# Large ribosomal subunit protein uL3 (rplC) in Francisella tularensis

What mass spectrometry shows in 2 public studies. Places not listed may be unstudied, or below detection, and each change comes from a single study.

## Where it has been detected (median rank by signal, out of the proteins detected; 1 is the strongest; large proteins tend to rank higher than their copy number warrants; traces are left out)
• cultured cells; rank 67 of 1300 (1 study)

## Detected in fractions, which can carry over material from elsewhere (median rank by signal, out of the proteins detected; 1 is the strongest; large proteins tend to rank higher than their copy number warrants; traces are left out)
• cultured cells, membranes; rank 13 of 1100 (1 study)

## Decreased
• lpxD1 null mutant vs wild type, both at 18 °C [membrane-enriched fraction of Francisella tularensis subsp. novicida U112 cultures]: 1.6-fold (n=3)
• lpxD1 null mutant vs wild type, both at 21 °C [membrane-enriched fraction of Francisella tularensis subsp. novicida U112 cultures]: 2.2-fold (n=3)
• lpxD1 null mutant vs wild type, both at 25 °C [membrane-enriched fraction of Francisella tularensis subsp. novicida U112 cultures]: 1.6-fold (n=3)